**Mus musculus Calml4 Calmodulin-like protein 4**

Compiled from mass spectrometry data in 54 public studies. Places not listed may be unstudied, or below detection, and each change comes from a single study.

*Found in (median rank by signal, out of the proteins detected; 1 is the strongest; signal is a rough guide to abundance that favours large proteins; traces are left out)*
* intestinal crypts; no. 230 of 4100 (1 study)
* large intestine; no. 310 of 7300 (1 study)
* small intestine; no. 870 of 6000 (2 studies, 150 to 1600)
* intestine; no. 1100 of 7600 (3 studies, 420 to 1500)
* intestinal organoids; no. 1100 of 4600 (3 studies, 1000 to 2500)
* jejunum; no. 1400 of 5400 (3 studies, 1100 to 1800)
* Paneth cells (Mus musculus with Salmonella enterica); no. 1400 of 4600 (1 study)
* intestinal epithelial cells; no. 1800 of 7300 (1 study)
* colon epithelium (Mus musculus with Citrobacter rodentium); no. 1700 of 6300 (1 study)
* Paneth cells; no. 1500 of 4600 (1 study)
* kidney tubules; no. 1800 of 6100 (2 studies, 1700 to 1800)
* small intestine epithelium; no. 1700 of 4200 (2 studies, 860 to 2500)
* colon epithelial cells; no. 2200 of 6800 (3 studies, 1300 to 2800)
* kidney; no. 2000 of 5800 (18 studies, middle half 1600 to 2400)
* glomerulus; no. 2400 of 6100 (3 studies, 1200 to 3900)
* astrocytes; no. 2400 of 6200 (1 study)
* forebrain; no. 2700 of 7600 (1 study)
* cecum; no. 2100 of 4200 (1 study)
* colon; no. 2800 of 7500 (5 studies, 1500 to 3300)
* brain endothelial cells; no. 2700 of 6400 (2 studies, 2600 to 2700)
* ileum; no. 2800 of 6100 (1 study)
* microglia; no. 4000 of 8300 (2 studies, 3500 to 4600)
* proximal colon; no. 3600 of 5900 (1 study)
* distal colon; no. 3700 of 6000 (1 study)
* peritoneal macrophages; no. 4400 of 6800 (1 study)
* glomeruli; no. 5900 of 9700 (1 study)

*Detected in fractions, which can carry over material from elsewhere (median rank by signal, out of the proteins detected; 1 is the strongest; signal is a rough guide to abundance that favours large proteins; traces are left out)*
* kidney, nuclear extract; no. 1800 of 7200 (1 study)

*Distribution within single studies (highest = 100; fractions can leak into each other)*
* kidney 100, liver 20, brain 14

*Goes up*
* differentiated enterocyte-like state (Wnt inhibition with IWP-2) vs crypt-like state (Wnt stimulation with CHIR99021), in mini-gut organoids grown from mouse Lgr5+ intestinal stem cells in Matrigel: 1.5x (n=3)
* differentiated (Wnt inhibition, IWP-2) vs crypt-like (Wnt stimulation, CHIR99021), in mini-gut organoids grown in Matrigel from mouse Lgr5+ intestinal stem cells: 1.6x (n=3)
* 4 weeks vs 1 week of age, in kidney of C57BL/6J mice: 1.6x (n=10)

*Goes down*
* wild-type C. rodentium-attached cells (6 dpi) vs uninfected, in EpCAM+ colonic epithelial cells sorted from distal colon of C57BL/6 mice: 1.6x (n=3)
* CRM12 C. rodentium-attached cells (6 dpi) vs uninfected, in EpCAM+ colonic epithelial cells sorted from distal colon of C57BL/6 mice: 1.5x (n=3)
* unilateral ureteral obstruction vs sham operation, in kidney of adult mice: quantified only in Sham (n=5)

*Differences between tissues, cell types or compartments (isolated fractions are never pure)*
* isolated brain endothelial cells vs full brain tissue, in Mus musculus: quantified only in Brain endothelial cells (n=4)
* kidney vs brain, in Mus musculus: 7.2x higher (n=2)
* liver vs brain, in Mus musculus: 1.5x higher (n=2)